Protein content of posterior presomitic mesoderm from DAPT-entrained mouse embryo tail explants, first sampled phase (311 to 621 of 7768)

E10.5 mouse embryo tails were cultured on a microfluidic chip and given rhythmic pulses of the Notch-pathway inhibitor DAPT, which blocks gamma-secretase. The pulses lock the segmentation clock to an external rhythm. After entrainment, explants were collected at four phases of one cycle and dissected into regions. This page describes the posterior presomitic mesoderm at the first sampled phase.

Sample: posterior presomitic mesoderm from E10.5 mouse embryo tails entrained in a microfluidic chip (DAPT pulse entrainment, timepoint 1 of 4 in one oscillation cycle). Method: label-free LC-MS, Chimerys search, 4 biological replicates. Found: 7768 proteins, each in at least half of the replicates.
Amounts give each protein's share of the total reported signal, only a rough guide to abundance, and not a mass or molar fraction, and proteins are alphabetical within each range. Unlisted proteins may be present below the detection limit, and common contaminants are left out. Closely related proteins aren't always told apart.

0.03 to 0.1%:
- Aars1 – Alanine--tRNA ligase, cytoplasmic [Q8BGQ7]
- Acin1 – Apoptotic chromatin condensation inducer in the nucleus [Q9JIX8]
- Aco2 – Aconitate hydratase, mitochondrial [Q99KI0]
- Acta1 – Actin, alpha skeletal muscle [P68134]
- Actr3 – Putative uncharacterized protein [Q3TWJ4]
- Adh5 – Alcohol dehydrogenase class-3 [P28474]
- Ahnak – AHNAK nucleoprotein (desmoyokin) [E9Q616]
- Akr7a2 – Aflatoxin B1 aldehyde reductase member 2 [Q8CG76]
- Aldh18a1 – Putative uncharacterized protein [Q3TWN8]
- Aldh2 – Aldehyde dehydrogenase, mitochondrial [P47738]
- Anp32b – Acidic leucine-rich nuclear phosphoprotein 32 family member B [Q9EST5]
- Anxa5 – Annexin A5 [P48036]
- Ap2a1 – AP-2 complex subunit alpha-1 [P17426]
- Ap2b1 – AP complex subunit beta [Q5SWR1]
- Arcn1 – Coatomer subunit delta [Q5XJY5]
- Asap2 – Arf-GAP with SH3 domain, ANK repeat and PH domain-containing protein 2 [Q7SIG6]
- Asns – Asparagine synthetase [glutamine-hydrolyzing] [Q61024]
- Atp1a1 – Sodium/potassium-transporting ATPase subunit alpha-1 [Q8VDN2]
- Atp2a2 – ATPase, Ca++ transporting, cardiac muscle, slow twitch 2, isoform CRA_b [Q5DTI2]
- Atp5c1 – ATP synthase subunit gamma [Q8C2Q8]
- Atp5pd – ATP synthase peripheral stalk subunit d, mitochondrial [Q9DCX2]
- Banf1 – Barrier-to-autointegration factor [O54962]
- Baz1b – Tyrosine-protein kinase BAZ1B [Q9Z277]
- Blmh – Bleomycin hydrolase [Q8R016]
- Bub3 – Mitotic checkpoint protein BUB3 [Q9WVA3]
- Bzw1 – Basic leucine zipper and W2 domain-containing protein 1 [A0A087WQS2]
- Cacybp – Calcyclin-binding protein [Q9CXW3]
- Calm3 – Calmodulin-3 [P0DP28]
- Calu – Putative uncharacterized protein [Q3TL33]
- Cand2 – Cullin-associated NEDD8-dissociated protein 2 [Q6ZQ73]
- Cap1 – Adenylyl cyclase-associated protein 1 [P40124]
- Caprin1 – Caprin-1 [Q60865]
- Capzb – Capping protein (Actin filament) muscle Z-line, beta [Q923G3]
- Cat – Catalase [P24270]
- Cbx3 – Cbx3 protein [Q9DCC5]
- Cbx5 – Chromobox protein homolog 5 [Q61686]
- Ccar2 – Cell cycle and apoptosis regulator protein 2 [Q8VDP4]
- Cdc37 – Hsp90 co-chaperone Cdc37 [Q61081]
- Cdc5l – Cell division cycle 5-like protein [Q6A068]
- Cdk1 – Cyclin-dependent kinase 1 [P11440]
- Ckap4 – Cytoskeleton-associated protein 4 [Q8BMK4]
- Cnbp – CCHC-type zinc finger nucleic acid binding protein [P53996]
- Cnn3 – Calponin-3 [Q9DAW9]
- Copa – Coatomer subunit alpha [Q8CIE6]
- Copb2 – Coatomer subunit beta' [O55029]
- Cops4 – COP9 (Constitutive photomorphogenic) homolog, subunit 4 (Arabidopsis thaliana) [Q14AI7]
- Crabp2 – Cellular retinoic acid-binding protein 2 [P22935]
- Csde1 – Putative uncharacterized protein [Q3U1S6]
- Cse1l – Exportin-2 [Q9ERK4]
- Csrp2 – Cysteine and glycine-rich protein 2 [P97314]
- Ctnna1 – Catenin alpha-1 [P26231]
- Ctnnb1 – Catenin beta-1 [Q02248]
- Ctps1 – CTP synthase 1 [P70698]
- Cttn – Src substrate cortactin [Q60598]
- Cycs – Cytochrome c [Q56A15]
- Ddx1 – ATP-dependent RNA helicase DDX1 [Q91VR5]
- Ddx46 – Probable ATP-dependent RNA helicase DDX46 [Q569Z5]
- Dld – Dihydrolipoyl dehydrogenase, mitochondrial [O08749]
- Dnaja1 – DnaJ homolog subfamily A member 1 [P63037]
- Dnaja2 – Putative uncharacterized protein [Q3TFF0]
- Dnajc7 – Putative uncharacterized protein [Q3UL32]
- Dnmt3a – DNA (cytosine-5)-methyltransferase 3A [O88508]
- Dpp3 – Dipeptidyl peptidase 3 [Q3UDD5]
- Dpysl5 – Dihydropyrimidinase-related protein 5 [Q9EQF6]
- Dstn – Destrin [Q9R0P5]
- Dut – Deoxyuridine 5'-triphosphate nucleotidohydrolase [Q9CQ43]
- Echs1 – Enoyl-CoA hydratase, mitochondrial [Q8BH95]
- Eif1a – Putative uncharacterized protein [Q3UC76]
- Eif2s2 – Eif2s2 protein [Q3ULL5]
- Eif3c – Eukaryotic translation initiation factor 3 subunit C [Q8R1B4]
- Eif3d – Eukaryotic translation initiation factor 3 subunit D [O70194]
- Eif3e – Eukaryotic translation initiation factor 3 subunit E [Q3UIG0]
- Eif3f – Eukaryotic translation initiation factor 3 subunit F [Q3U8X1]
- Eif3h – Eukaryotic translation initiation factor 3 subunit H [Q5M9L0]
- Eif3i – Eukaryotic translation initiation factor 3 subunit I [Q9QZD9]
- Eif4a3 – Eukaryotic initiation factor 4A-III [Q91VC3]
- Eif4b – Putative uncharacterized protein [Q3TSY9]
- Eif4g1 – Eif4g1 protein [Q6PD42]
- Eif4h – Putative uncharacterized protein [Q564E5]
- Eif5 – Eukaryotic translation initiation factor 5 [P59325]
- Eif5a – Eukaryotic translation initiation factor 5A-1 [J3QPS8]
- Elavl1 – ELAV-like protein 1 [P70372]
- Elob – Elongin-B [P62869]
- Elp1 – Elongator complex protein 1 [Q7TT37]
- Esd – S-formylglutathione hydrolase [H3BKH6]
- Etf1 – Putative uncharacterized protein [Q3TDF8]
- Etfa – Electron transfer flavoprotein subunit alpha, mitochondrial [Q99LC5]
- Fabp5 – Fatty acid-binding protein 5 [Q05816]
- fau – 40S ribosomal protein S30 [Q91V99]
- Fbl – rRNA 2'-O-methyltransferase fibrillarin [P35550]
- Fh – Fumarate hydratase, mitochondrial [P97807]
- Ftl1 – Ferritin [Q9CPX4]
- Fubp3 – Far upstream element (FUSE)-binding protein 3 [A2AJ72]
- G3bp1 – MKIAA4115 protein [Q571F9]
- G3bp2 – Ras GTPase-activating protein-binding protein 2 [P97379]
- Gars1 – Glycine--tRNA ligase [Q9CZD3]
- Gcn1 – Stalled ribosome sensor GCN1 [E9PVA8]
- Glg1 – Golgi apparatus protein 1 [Q61543]
- Gmps – GMP synthase [glutamine-hydrolyzing] [Q3THK7]
- Got1 – Aspartate aminotransferase, cytoplasmic [P05201]
- Gspt1 – Eukaryotic peptide chain release factor GTP-binding subunit ERF3A [Q8R050]
- Gtf2i – General transcription factor II-I [Q3UHU8]
- H1-0 – Histone H1.0 [P10922]
- H1-4 – Histone H1.4 [P43274]
- H2ac13 – Histone H2A type 1-I [C0HKE6]
- Hadha – Trifunctional enzyme subunit alpha, mitochondrial [Q8BMS1]
- Hba-x – Globin e1 [Q78PA4]
- Hbb-y – Globin b1 [Q9CR49]
- Hcfc1 – Host cell factor 1 [Q61191]
- Hdac1 – Histone deacetylase [Q58E49]
- Hdgf – Hepatoma-derived growth factor [P51859]
- Hdlbp – Putative uncharacterized protein [Q3V1M8]
- Hk2 – Hexokinase-2 [O08528]
- Hmgb3 – High mobility group protein B3 [O54879]
- Hnrnpa0 – Heterogeneous nuclear ribonucleoprotein A0 [Q9CX86]
- Hnrnpll – Heterogeneous nuclear ribonucleoprotein L-like [Q921F4]
- Hnrnpul2 – Heterogeneous nuclear ribonucleoprotein U-like protein 2 [Q00PI9]
- Hspg2 – Basement membrane-specific heparan sulfate proteoglycan core protein [E9PZ16]
- Htatsf1 – 17S U2 SnRNP complex component HTATSF1 [Q8BGC0]
- Huwe1 – E3 ubiquitin-protein ligase HUWE1 [A2AFQ0]
- Iars1 – Isoleucine--tRNA ligase, cytoplasmic [Q8BU30]
- Idh1 – Isocitrate dehydrogenase [Q8C338]
- Idh3a – Isocitrate dehydrogenase [A0A1L1STE6]
- Igf2bp2 – Insulin-like growth factor 2 mRNA-binding protein 2 [Q5SF07]
- Ilf3 – Interleukin enhancer-binding factor 3 [A0A1L1STE4]
- Immt – MICOS complex subunit Mic60 [Q8CAQ8]
- Kars – Lysine--tRNA ligase [Q8R2P8]
- Kif5b – Kinesin-1 heavy chain [Q61768]
- Ktn1 – Kinectin [A0A087WPX0]
- Lama1 – Laminin subunit alpha-1 [P19137]
- Lamb1 – Laminin B1 subunit 1 [B9EKB0]
- Lamc1 – Laminin subunit gamma-1 [F8VQJ3]
- Lars – Leucyl-tRNA synthetase [Q7TSZ3]
- Lig1 – DNA ligase [Q3U4X8]
- Lmnb2 – Lamin-B2 [A0A0R4J0Q5]
- Lrp1 – Low density lipoprotein receptor-related protein 1 [A0A0R4J0I9]
- Luc7l2 – Putative RNA-binding protein Luc7-like 2 [Q7TNC4]
- Macroh2a2 – Core histone macro-H2A.2 [Q8CCK0]
- Marcksl1 – MARCKS-related protein [P28667]
- Mat2a – S-adenosylmethionine synthase isoform type-2 [Q3THS6]
- Mrrf – Ribosome-recycling factor, mitochondrial [Q9D6S7]
- Msh2 – DNA mismatch repair protein Msh2 [P43247]
- Msh6 – DNA mismatch repair protein Msh6 [P54276]
- Mta1 – Metastasis-associated protein MTA1 isoform 9 [M1VMF6]
- Naa15 – N-alpha-acetyltransferase 15, NatA auxiliary subunit [G3X8Y3]
- Nap1l4 – Putative uncharacterized protein [Q8C1W9]
- Nes – Nestin [Q6P5H2]
- Nop56 – Nucleolar protein 56 [Q9D6Z1]
- Nsfl1c – Putative uncharacterized protein [Q3UVN5]
- Nutf2 – Nuclear transport factor 2 [P61971]
- Ogdh – 2-oxoglutarate dehydrogenase complex component E1 [Q60597]
- Ogt – UDP-N-acetylglucosamine--peptide N-acetylglucosaminyltransferase 110 kDa subunit [Q8CGY8]
- Otub1 – Ubiquitin thioesterase OTUB1 [Q7TQI3]
- Pafah1b1 – Platelet-activating factor acetylhydrolase IB subunit beta [P63005]
- Park7 – Parkinson disease protein 7 homolog [Q99LX0]
- Pbrm1 – Protein polybromo-1 [F8VQD1]
- Pcbp2 – Poly(rC)-binding protein 2 [Q61990]
- Pdha1 – Pyruvate dehydrogenase E1 component subunit alpha, somatic form, mitochondrial [P35486]
- Pebp1 – MCG7941, isoform CRA_f [Q5EBQ2]
- Pfas – Phosphoribosylformylglycinamidine synthase [Q5SUR0]
- Pfkl – ATP-dependent 6-phosphofructokinase, liver type [P12382]
- Pgd – 6-phosphogluconate dehydrogenase, decarboxylating [Q3UAG2]
- Phgdh – D-3-phosphoglycerate dehydrogenase [Q61753]
- Plec – Plectin 3 [Q6S392]
- Pnp – Purine nucleoside phosphorylase [P23492]
- Ppid – Peptidyl-prolyl cis-trans isomerase D [Q9CR16]
- Prdx6 – Peroxiredoxin 6 [Q6GT24]
- Prep – Prolyl endopeptidase [Q9QUR6]
- Prkcsh – Protein kinase C substrate 80K-H, isoform CRA_b [Q3U518]
- Prpf19 – Pre-mRNA-processing factor 19 [Q99KP6]
- Prpf4 – PRP4 pre-mRNA processing factor 4 homolog (Yeast) [Q059T9]
- Psat1 – Phosphoserine aminotransferase [Q3ULZ3]
- Psma3 – Proteasome subunit alpha type [Q58EV4]
- Psma4 – Proteasome subunit alpha type-4 [Q9R1P0]
- Psma5 – Proteasome subunit alpha type [Q3TUX3]
- Psma7 – Proteasome subunit alpha type [Q3TN31]
- Psmb1 – Proteasome subunit beta type-1 [O09061]
- Psmb5 – Proteasome subunit beta type-5 [O55234]
- Psmb6 – Proteasome subunit beta type-6 [Q60692]
- Psmc1 – 26S proteasome regulatory subunit 4 [P62192]
- Psmc2 – 26S proteasome regulatory subunit 7 [P46471]
- Psmc3 – 26S proteasome regulatory subunit 6A [O88685]
- Psmc4 – 26S proteasome regulatory subunit 6B [P54775]
- Psmc5 – Uncharacterized protein [A0A1S6GWH1]
- Psmc6 – Proteasome (Prosome, macropain) 26S subunit, ATPase, 6 [Q14AQ1]
- Psmd11 – 26S proteasome non-ATPase regulatory subunit 11 [Q8BG32]
- Psmd12 – 26S proteasome non-ATPase regulatory subunit 12 [Q9D8W5]
- Psmd13 – 26S proteasome non-ATPase regulatory subunit 13 [Q9WVJ2]
- Psmd2 – 26S proteasome non-ATPase regulatory subunit 2 [Q8VDM4]
- Psmd3 – 26S proteasome non-ATPase regulatory subunit 3 [P14685]
- Psmd6 – 26S proteasome non-ATPase regulatory subunit 6 [Q99JI4]
- Ptges3 – Putative uncharacterized protein [Q3TJG6]
- Puf60 – Poly(U)-binding-splicing factor PUF60 [Q3UEB3]
- Pxdn – Peroxidasin homolog (Drosophila) [B2RX13]
- Q3UK30 – RNA-binding protein FUS
- Q9CY06 – Globin domain-containing protein
- Qars1 – Glutamine--tRNA ligase [Q8BML9]
- Qtrt2 – Queuine tRNA-ribosyltransferase accessory subunit 2 [B8ZXI1]
- Raly – HnRNP-associated with lethal yellow, isoform CRA_f [Q3U3F6]
- Rangap1 – Ran GTPase-activating protein 1 [P46061]
- Rars1 – Arginine--tRNA ligase, cytoplasmic [Q9D0I9]
- Rbm14 – RNA-binding protein 14 [Q8C2Q3]
- Rbm3 – MCG116386, isoform CRA_a [Q545K5]
- Rdx – Putative uncharacterized protein [Q3UJJ8]
- Rem2 – GTP-binding protein REM 2 [E9Q4D5]
- Rhoa – Transforming protein RhoA [Q9QUI0]
- Rpl11 – Large ribosomal subunit protein uL5 [Q9CXW4]
- Rpl13a – Large ribosomal subunit protein uL13 [P19253]
- Rpl21 – Large ribosomal subunit protein eL21 [O09167]
- Rpl22 – Large ribosomal subunit protein eL22 [Q4VAG4]
- Rpl27a – Large ribosomal subunit protein uL15 [P14115]
- Rpl36a – Large ribosomal subunit protein eL42 [P83882]
- Rpl38 – Large ribosomal subunit protein eL38 [Q9JJI8]
- Rpn1 – Dolichyl-diphosphooligosaccharide--protein glycosyltransferase subunit 1 [Q91YQ5]
- Rps24 – 40S ribosomal protein S24 [Q9CQK2]
- Rps25 – MCG10725, isoform CRA_a [Q58EA6]
- Rps26 – Small ribosomal subunit protein eS26 [P62855]
- Rps28 – Small ribosomal subunit protein eS28 [P62858]
- Rps29 – Small ribosomal subunit protein uS14 [P62274]
- Rrbp1 – Ribosome-binding protein 1 [Q99PL5]
- Rrm1 – Ribonucleoside-diphosphate reductase large subunit [P07742]
- Rsl1d1 – Putative uncharacterized protein [Q3UL54]
- Rtcb – RNA-splicing ligase RtcB homolog [Q99LF4]
- Ruvbl1 – RuvB-like helicase [Q3UJN2]
- Sae1 – SUMO-activating enzyme subunit 1 [Q9R1T2]
- Safb – Scaffold attachment factor B1 [D3YXK2]
- Sars – Serine--tRNA ligase, cytoplasmic [Q8C483]
- Septin11 – Septin 11, isoform CRA_b [A0A0J9YUL3]
- Septin2 – Septin-2 [P42208]
- Septin9 – Septin-9 [Q80UG5]
- Sf3a1 – Splicing factor 3A subunit 1 [Q8K4Z5]
- Sf3a3 – Splicing factor 3A subunit 3 [Q9D554]
- Sf3b1 – Splicing factor 3B subunit 1 [G5E866]
- Sf3b2 – Splicing factor 3B subunit 2 [Q3UJB0]
- Sf3b3 – Splicing factor 3b, subunit 3 [B2RSV4]
- Sfn – 14-3-3 protein sigma [O70456]
- Slc2a3 – Solute carrier family 2, facilitated glucose transporter member 3 [P32037]
- Smarca4 – Transcription activator BRG1 [A0A0R4J170]
- Smc2 – Structural maintenance of chromosomes protein 2 [Q8CG48]
- Smc3 – Structural maintenance of chromosomes protein [Q1HL32]
- Smc4 – Structural maintenance of chromosomes protein 4 [Q8CG47]
- Snrnp70 – Small nuclear ribonucleoprotein 70 (U1) [A2RS68]
- Snrpd2 – Small nuclear ribonucleoprotein Sm D2 [Q14AF6]
- Son – Protein SON [H9KV00]
- Sptbn1 – Spectrin beta chain, non-erythrocytic 1 [Q62261]
- Srm – Spermidine synthase [Q543H0]
- Srrt – Serrate RNA effector molecule homolog [Q99MR6]
- Srsf4 – Putative uncharacterized protein [Q542V3]
- Srsf7 – Serine/arginine-rich splicing factor 7 [Q8BL97]
- Ssrp1 – FACT complex subunit SSRP1 [Q08943]
- Strap – Serine-threonine kinase receptor-associated protein [Q9Z1Z2]
- Sub1 – Activated RNA polymerase II transcriptional coactivator p15 [P11031]
- Sumo3 – Small ubiquitin-related modifier 3 [Q9Z172]
- Syncrip – Heterogeneous nuclear ribonucleoprotein Q [Q7TMK9]
- Tagln2 – Transgelin-2 [Q9WVA4]
- Tcerg1 – MCG127945, isoform CRA_a [Q3TH57]
- Thop1 – Thimet oligopeptidase [A0A0R4IZY0]
- Thrap3 – Thyroid hormone receptor-associated protein 3 [Q569Z6]
- Tln1 – Talin-1 [P26039]
- Tln2 – Talin-2 [A0A1L1SQ51]
- Tmpo – Lamina-associated polypeptide 2, isoforms alpha/zeta [Q61033]
- Tnpo1 – Transportin-1 [Q8BFY9]
- Top2a – DNA topoisomerase 2-alpha [Q01320]
- Tpp2 – Putative uncharacterized protein [Q3TW28]
- Tpt1 – Translationally-controlled tumor protein [P63028]
- Tpx2 – Targeting protein for Xklp2 [A2APB8]
- Tra2b – Transformer-2 protein homolog beta [P62996]
- Tuba1a – Tubulin alpha-1A chain [P68369]
- Tuba4a – Tubulin alpha chain [A0A0A0MQA5]
- Txnrd1 – Thioredoxin reductase 1, cytoplasmic [Q9JMH6]
- Uba2 – SUMO-activating enzyme subunit 2 [Q9Z1F9]
- Ube2n – Ubiquitin-conjugating enzyme E2 N [P61089]
- Uggt1 – UDP-glucose:glycoprotein glucosyltransferase 1 [Q6P5E4]
- Uhrf1 – E3 ubiquitin-protein ligase UHRF1 [Q8VDF2]
- Umps – Uridine 5'-monophosphate synthase [P13439]
- Upf1 – Regulator of nonsense transcripts 1 [Q9EPU0]
- Uqcrc1 – Putative uncharacterized protein [Q3TIC8]
- Uqcrc2 – Cytochrome b-c1 complex subunit 2, mitochondrial [Q9DB77]
- Usp5 – Ubiquitinyl hydrolase 1 [Q3U4W8]
- Vcl – Vinculin [Q64727]
- Vdac3-ps1 – Uncharacterized protein [A0A140T8V3]
- Wdhd1 – WD repeat and HMG-box DNA-binding protein 1 [E9QPB3]
- Wdr1 – Putative uncharacterized protein [Q3TJY2]
- Ybx1 – Putative uncharacterized protein [Q3UBT1]
- Ywhag – 14-3-3 protein gamma subtype [A8IP69]
- Ywhah – 14-3-3 protein eta [P68510]

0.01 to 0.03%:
- Arf1 – ADP-ribosylation factor 1 [P84078]
- Arid1a – AT-rich interactive domain-containing protein 1A [E9QAQ7]
- Ckap5 – Cytoskeleton-associated protein 5 [K3W4R5]
- Dek – Protein DEK [Q7TNV0]
- Eif3g – Eukaryotic translation initiation factor 3 subunit G [Q9Z1D1]
- Fat1 – FAT atypical cadherin 1 [A0A1L1SQU7]
- Gsto1 – Glutathione S-transferase omega-1 [O09131]
- Ide – Insulin degrading enzyme [Q8CGB9]
- Ipo7 – Importin-7 [Q9EPL8]
- Lbr – Delta(14)-sterol reductase LBR [Q3U9G9]
- Mdk – Putative uncharacterized protein [Q8BN87]
- Ncam1 – Neural cell adhesion molecule 1 [P13595]
- Polr2a – DNA-directed RNA polymerase II subunit RPB1 [P08775]
- Ppa1 – Putative uncharacterized protein [Q3UA53]
- Ppp2cb – Serine/threonine-protein phosphatase 2A catalytic subunit beta isoform [P62715]
- Prrc2c – Protein PRRC2C [Q3TLH4]
- Psmb3 – Proteasome subunit beta type-3 [Q9R1P1]
- Rad23b – UV excision repair protein RAD23 homolog B [P54728]
- Rbm25 – RNA-binding protein 25 [B2RY56]
- Rbm39 – RNA-binding protein 39 [Q8VH51]
- Slc25a3 – Putative uncharacterized protein [Q3THU8]
- Smu1 – WD40 repeat-containing protein SMU1 [Q3UKJ7]
- Txndc5 – Thioredoxin domain-containing protein 5 [Q91W90]
- Txnl1 – Putative uncharacterized protein [Q3U8R9]
- Wnt5a – Protein Wnt-5a [P22725]